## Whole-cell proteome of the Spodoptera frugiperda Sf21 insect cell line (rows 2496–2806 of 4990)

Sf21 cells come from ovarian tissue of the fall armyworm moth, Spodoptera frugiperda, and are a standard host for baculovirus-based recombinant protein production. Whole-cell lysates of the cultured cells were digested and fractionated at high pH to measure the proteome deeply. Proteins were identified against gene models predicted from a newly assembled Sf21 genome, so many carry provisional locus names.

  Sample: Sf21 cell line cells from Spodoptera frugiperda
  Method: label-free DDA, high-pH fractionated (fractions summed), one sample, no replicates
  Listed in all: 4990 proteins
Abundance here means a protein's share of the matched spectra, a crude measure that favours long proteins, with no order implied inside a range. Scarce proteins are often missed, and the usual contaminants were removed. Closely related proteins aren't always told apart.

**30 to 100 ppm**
gene_name	protein_name
LOC118262091	1-acyl-sn-glycerol-3-phosphate acyltransferase gamma
LOC118262148	Pre-rRNA-processing protein TSR1 homolog
LOC118262378	MICOS complex subunit
LOC118262391	Ubiquinone biosynthesis protein COQ4 homolog, mitochondrial
LOC118262408	Gamma-tubulin complex component 3 homolog
LOC118262469	SFRICE_020470
LOC118262498	Ras-related GTP-binding protein A
LOC118262606	DNA-directed RNA polymerase subunit
LOC118262611	SFRICE_002200
LOC118262619	Probable ribosome production factor 1
LOC118262757	Histone-lysine N-methyltransferase EHMT1 isoform X1
LOC118262786	SFRICE_007824
LOC118262819	SFRICE_009715
LOC118262969	Daxx-like protein
LOC118263112	Cytochrome b5
LOC118263117	Choline transporter-like protein
LOC118263284	Succinate dehydrogenase assembly factor 2, mitochondrial
LOC118263359	Caseinolytic peptidase B protein homolog isoform X1
LOC118263485	Ankyrin repeat and BTB/POZ domain-containing protein BTBD11 isoform X1
LOC118263602	Liprin-beta-1 isoform X1
LOC118263765	Synembryn-A
LOC118264098	Prostaglandin reductase 1
LOC118264115	Protein BUD31 homolog
LOC118264197	non-specific serine/threonine protein kinase
LOC118264519	Uncharacterized protein LOC118264519
LOC118264579	palmitoyl-protein hydrolase
LOC118264727	Small ribosomal subunit protein mS23
LOC118264846	unspecific monooxygenase
LOC118264894	Uncharacterized protein LOC118264894 isoform X1
LOC118265302	Tubulin-specific chaperone C isoform X2
LOC118265391	Engulfment and cell motility protein 1
LOC118265414	Polycomb protein Sfmbt isoform X1
LOC118265475	Protein bark beetle isoform X1
LOC118265494	Headcase protein isoform X1
LOC118265889	Basigin
LOC118266089	Probable splicing factor, arginine/serine-rich 7 isoform X1
LOC118266408	Pyruvate dehydrogenase phosphatase regulatory subunit, mitochondrial
LOC118266411	Protein KRI1 homolog
LOC118266415	Protein RIC1 homolog
LOC118266453	Protein Aatf
LOC118266496	ER membrane protein complex subunit 7 homolog
LOC118266530	Peptide-N(4)-(N-acetyl-beta-glucosaminyl)asparagine amidase
LOC118266669	Myeloid differentiation primary response protein MyD88
LOC118266751	Gametogenetin-binding protein 2-like
LOC118266851	A-kinase anchor protein 1, mitochondrial
LOC118266917	SFRICE_003950
LOC118266924	MICOS complex subunit MIC10
LOC118266964	Rabenosyn-5
LOC118267032	Uncharacterized protein LOC118267032
LOC118267159	U4/U6 small nuclear ribonucleoprotein Prp31
LOC118267189	Syntaxin-1A isoform X1
LOC118267316	Nipped-B protein
LOC118267366	Eukaryotic translation initiation factor 3 subunit F
LOC118267634	Serine/arginine repetitive matrix protein 1
LOC118267657	Uncharacterized protein LOC118267657
LOC118267820	Luciferin 4-monooxygenase
LOC118268096	MICOS complex subunit MIC13
LOC118268157	Probable E3 ubiquitin-protein ligase HERC3 isoform X1
LOC118268171	Acidic leucine-rich nuclear phosphoprotein 32 family member A
LOC118268172	Methyltransferase C9orf114
LOC118268239	Rhodanese domain-containing protein CG4456
LOC118268406	BRISC and BRCA1-A complex member 1
LOC118268561	Ras suppressor protein 1
LOC118268621	Methylthioribose-1-phosphate isomerase
LOC118268715	CBP80/20-dependent translation initiation factor isoform X1
LOC118268739	COP9 signalosome complex subunit 7b
LOC118268748	Density-regulated protein
LOC118269092	Rho guanine nucleotide exchange factor 10-like protein isoform X1
LOC118269093	Coiled-coil-helix-coiled-coil-helix domain-containing protein 10, mitochondrial-like isoform X1
LOC118269121	Active breakpoint cluster region-related protein isoform X1
LOC118269144	Splicing factor 3B subunit 4
LOC118269158	Cytochrome c oxidase subunit
LOC118269162	Dynactin subunit 2
LOC118269231	Unconventional myosin ID
LOC118269269	SFRICE_006145
LOC118269303	Calpain-7-like
LOC118269570	Peroxidase isoform X1
LOC118269827	Angiotensin-converting enzyme
LOC118269897	Mannose-6-phosphate isomerase
LOC118270042	MOB kinase activator-like 1 isoform X1
LOC118270146	Ankyrin repeat domain-containing protein 17 isoform X1
LOC118270268	non-specific serine/threonine protein kinase
LOC118270282	Nucleoplasmin-like protein isoform X1
LOC118270284	Biorientation of chromosomes in cell division protein 1-like 1 isoform X1
LOC118270323	Protein C12orf4 homolog
LOC118270334	RBR-type E3 ubiquitin transferase
LOC118270703	TBC1 domain family member 7
LOC118270875	Immunoglobulin-binding protein 1
LOC118270927	Cytokine-like nuclear factor N-PAC
LOC118271078	Protein Fe65 homolog isoform X1
LOC118271109	Thioredoxin-like protein
LOC118271143	AN1-type zinc finger protein 2A
LOC118271257	E3 ubiquitin-protein ligase TRIM33 isoform X1
LOC118271411	palmitoyl-protein hydrolase
LOC118271653	Erlin-2
LOC118271670	Ig-like and fibronectin type-III domain-containing protein 1 isoform X1
LOC118271687	Long-chain-fatty-acid--CoA ligase
LOC118271692	Arginyl-tRNA--protein transferase 1
LOC118271715	NADH dehydrogenase [ubiquinone] 1 beta subcomplex subunit 5, mitochondrial
LOC118271750	Myeloid leukemia factor isoform X1
LOC118271774	Outer mitochondrial transmembrane helix translocase isoform X1
LOC118271822	Carboxypeptidase A1
LOC118271877	Translation initiation factor eIF2B subunit delta
LOC118272026	Fumarylacetoacetase
LOC118272030	Zinc finger CCHC domain-containing protein 9
LOC118272041	Dynein axonemal assembly factor 1 homolog
LOC118272341	tRNA dimethylallyltransferase
LOC118272414	Enhanced level of genomic instability 1
LOC118272425	nuclear receptor coactivator 5
LOC118272486	Ribonucleases P/MRP protein subunit POP1
LOC118272549	ER membrane protein complex subunit 8/9 homolog
LOC118272570	Lipid droplet-regulating VLDL assembly factor AUP1
LOC118272679	Aprataxin
LOC118272694	Ras-related protein Rab-10
LOC118272836	Uncharacterized protein LOC118272836
LOC118273073	RNA helicase
LOC118273091	Mitochondrial import inner membrane translocase subunit Tim21
LOC118273114	Maestro heat-like repeat-containing protein family member 1
LOC118273168	Basic proline-rich protein
LOC118273223	Lysosome-associated membrane glycoprotein 5
LOC118273239	Cyclin-Y-like protein 1
LOC118273250	Protein phosphatase 1L
LOC118273274	TATA box-binding protein-like 1
LOC118273302	Mediator of RNA polymerase II transcription subunit 15
LOC118273340	SFRICE_017831
LOC118273402	SFRICE_012399
LOC118273470	Mitochondrial fission 1 protein
LOC118273483	Glycerophosphocholine phosphodiesterase GPCPD1 isoform X1
LOC118273488	Small ribosomal subunit protein mS40
LOC118273686	Endoplasmic reticulum-Golgi intermediate compartment protein 3
LOC118273716	Transcription elongation factor SPT5
LOC118273726	Ras-related protein Rab6 isoform X1
LOC118273747	mRNA cap guanine-N(7) methyltransferase
LOC118273852	Mitochondrial folate transporter/carrier
LOC118273889	39S ribosomal protein L2, mitochondrial
LOC118273948	methenyltetrahydrofolate cyclohydrolase
LOC118273980	Regulator of nonsense transcripts 3B isoform X1
LOC118274091	Mitochondrial import inner membrane translocase subunit Tim29
LOC118274173	Pre-mRNA-splicing factor RBM22
LOC118274211	G-patch domain and KOW motifs-containing protein
LOC118274222	Mortality factor 4-like protein 1
LOC118274256	Uncharacterized protein LOC118274256 isoform X1
LOC118274459	SFRICE_003905
LOC118274527	Cytochrome b-c1 complex subunit 6
LOC118274736	Carboxypeptidase D isoform X1
LOC118274919	peptidyl-tRNA hydrolase
LOC118275070	Eukaryotic translation initiation factor 4E transporter isoform X1
LOC118275102	Ribonuclease P protein subunit p29
LOC118275142	Splicing factor ESS-2 homolog
LOC118275231	Ataxin-2-like protein isoform X1
LOC118275343	SFRICE_003480
LOC118275373	RNA-binding protein Pasilla isoform X1
LOC118275374	AP complex subunit sigma
LOC118275447	DNA polymerase iota
LOC118275572	DNA repair protein RAD51 homolog
LOC118275722	Tyrosine-protein kinase
LOC118275835	Signal recognition particle 14 kDa protein
LOC118276183	Armadillo-like helical domain-containing protein 3
LOC118276188	Iron-sulfur cluster assembly enzyme ISCU
LOC118276220	SFRICE_012792
LOC118276224	Crossover junction endonuclease MUS81
LOC118276274	SFRICE_015359
LOC118276330	Phosphotransferase
LOC118276354	Protein-lysine N-trimethyltransferase SMYD5
LOC118276490	Cyclin-K
LOC118276701	LOW QUALITY PROTEIN: uncharacterized protein LOC118276701
LOC118276709	Uncharacterized protein LOC118276709 isoform X1
LOC118276807	Mitogen-activated protein kinase kinase kinase kinase
LOC118276906	Damage-control phosphatase ARMT1
LOC118276926	Tyrosine-protein kinase-like otk isoform X1
LOC118276979	Uncharacterized protein LOC118276979
LOC118277308	Splicing factor 3B subunit 5
LOC118277377	Longitudinals lacking protein-like
LOC118277385	Uncharacterized protein LOC118277385
LOC118277462	Reticulon-4-interacting protein 1, mitochondrial
LOC118277519	Eukaryotic translation initiation factor 2 subunit 1
LOC118277778	Glutathione S-transferase 1
LOC118277835	Nuclear speckle splicing regulatory protein 1 isoform X1
LOC118277893	DNA-directed RNA polymerase III subunit RPC4 isoform X1
LOC118277918	Large ribosomal subunit protein mL45
LOC118277998	pseudouridine 5'-phosphatase
LOC118278023	Small ribosomal subunit protein mS31
LOC118278054	Uncharacterized protein LOC118278054
LOC118278175	Ribosome biogenesis protein NOP53
LOC118278203	Protein Abitram
LOC118278235	Coiled-coil domain-containing protein 174
LOC118278240	Uncharacterized protein LOC118278240
LOC118278263	ATP synthase subunit g
LOC118278286	Phospholipase ABHD3
LOC118278291	Hsp90 co-chaperone Cdc37
LOC118278485	Coiled-coil domain-containing protein 186 isoform X1
LOC118278565	Adrenodoxin
LOC118278695	SFRICE_018641
LOC118278882	GDP-fucose protein O-fucosyltransferase 2
LOC118279022	Large ribosomal subunit protein mL43
LOC118279210	Regulation of nuclear pre-mRNA domain-containing protein 2
LOC118279234	Protein lingerer isoform X1
LOC118279272	WD repeat-containing protein 48 homolog
LOC118279338	Uncharacterized protein LOC118279338
LOC118279375	CDK-activating kinase assembly factor MAT1
LOC118279622	Vacuolar protein sorting-associated protein 53 homolog
LOC118279831	Protein bcn92
LOC118279897	Origin recognition complex subunit 4
LOC118280059	Actin-related protein 6
LOC118280109	NADH dehydrogenase [ubiquinone] 1 alpha subcomplex subunit 12
LOC118280684	Protein MON2 homolog
LOC118280811	Inositol 1,4,5-trisphosphate receptor
LOC118280917	Proteoglycan 4
LOC118280973	RNA exonuclease 4
LOC118281180	27 kDa hemolymph protein isoform X1
LOC118281195	Ferrochelatase
LOC118281199	Thioredoxin domain-containing protein 9
LOC118281271	Uncharacterized protein LOC118281271
LOC118281559	Uncharacterized protein LOC118281559 isoform X1
LOC118281622	Zinc finger protein 583 isoform X1
LOC118281668	ATP-dependent (S)-NAD(P)H-hydrate dehydratase
LOC118281678	Phospholipid-transporting ATPase
LOC118281680	5'-nucleotidase
LOC118281742	Phosphatidylinositol-4,5-bisphosphate 4-phosphatase
LOC118281856	GPI inositol-deacylase
LOC118281923	histone acetyltransferase
LOC118282063	Serine-rich adhesin for platelets-like isoform X1
LOC118282215	RuvB-like helicase
LOC118282266	G protein pathway suppressor 2
LOC118282276	Iron-sulfur clusters transporter ABCB7, mitochondrial
LOC126910596	Sorting nexin
LOC126911514	SFRICE_006025
LOC126911522	GPI transamidase component PIG-T
LOC126911816	Exopolyphosphatase PRUNE1-like isoform X1
LOC126911932	NADH dehydrogenase [ubiquinone] 1 beta subcomplex subunit 7
LOC126912749	Peptide deformylase
LOC126912905	Protein DPCD
LOC126912906	Nucleolar protein 16
LOC126912941	DDRGK domain-containing protein 1
RpS18	Small ribosomal subunit protein uS13
SFRICE000657.2	Glutathione S-transferase 1
SFRICE_000033	SFRICE_000033
SFRICE_000202	SFRICE_000202
SFRICE_000410	Ubiquitin-fold modifier 1
SFRICE_000471	SFRICE_000471
SFRICE_000475	Purple acid phosphatase
SFRICE_000879	SFRICE_000879
SFRICE_001172	Ribonuclease 3
SFRICE_001396	Choline transporter-like protein
SFRICE_001404	Diphthine--ammonia ligase
SFRICE_001598	SFRICE_001598
SFRICE_001684	SFRICE_001684
SFRICE_001719	tRNA-dihydrouridine(16/17) synthase
SFRICE_001738	Tubulin alpha chain
SFRICE_001910	protein-tyrosine-phosphatase
SFRICE_002087	Inositol-pentakisphosphate 2-kinase
SFRICE_002379	Protein hunchback
SFRICE_002387	SFRICE_002387
SFRICE_002534	SFRICE_002534
SFRICE_002964	WD repeat-containing protein 89
SFRICE_002970	CCR4-NOT transcription complex subunit 10
SFRICE_003268	SFRICE_003268
SFRICE_003374	SFRICE_003374
SFRICE_003528	Lipoyl synthase, mitochondrial
SFRICE_003706	GTPase Era, mitochondrial
SFRICE_003915	SFRICE_003915
SFRICE_004324	SFRICE_004324
SFRICE_004522	SFRICE_004522
SFRICE_005339	sphinganine-1-phosphate aldolase
SFRICE_005527	Palmitoyltransferase
SFRICE_005722	SFRICE_005722
SFRICE_006009	Non-structural maintenance of chromosomes element 1 homolog
SFRICE_006136	SFRICE_006136
SFRICE_006216	SFRICE_006216
SFRICE_006441	SFRICE_006441
SFRICE_007180	Protein MAK16 homolog
SFRICE_007619	SFRICE_007619
SFRICE_007879	SFRICE_007879
SFRICE_007946	SFRICE_007946
SFRICE_007995	SFRICE_007995
SFRICE_008083	Coiled-coil domain-containing protein 43
SFRICE_008572	mitogen-activated protein kinase kinase
SFRICE_009309	SFRICE_009309
SFRICE_009326	Large ribosomal subunit protein mL42
SFRICE_010128	SFRICE_010128
SFRICE_010562	SFRICE_010562
SFRICE_010655	U6 snRNA-associated Sm-like protein LSm3
SFRICE_010759	SFRICE_010759
SFRICE_010831	SFRICE_010831
SFRICE_010966	SFRICE_010966
SFRICE_012214	DDB1- and CUL4-associated factor 13
SFRICE_012795	SFRICE_012795
SFRICE_013884	SFRICE_013884
SFRICE_014149	SFRICE_014149
SFRICE_014182	SFRICE_014182
SFRICE_014574	Glutamine-dependent NAD(+) synthetase
SFRICE_015316	Protein pelota homolog
SFRICE_015561	SFRICE_015561
SFRICE_017506	SFRICE_017506
SFRICE_018055	SFRICE_018055
SFRICE_018437	mRNA export factor GLE1
SFRICE_018890	WW domain-containing oxidoreductase
SFRICE_019077	SFRICE_019077
SFRICE_019971	SFRICE_019971
SFRICE_020505	Diacylglycerol kinase
SFRICE_020535	SFRICE_020535
SFRICE_022037	SFRICE_022037
SFRICE_023970	SFRICE_023970
SFRICE_024020	Protein MCM10 homolog
SFRICE_025255	U3 small nucleolar ribonucleoprotein protein IMP3
SFRICE_025938	peptidylprolyl isomerase
SFRICE_026218	SFRICE_026218
SFRICE_026555	SFRICE_026555
SFRICE_028844	SFRICE_028844
SFRICE_029937	SFRICE_029937
SFRICE_033655	SFRICE_033655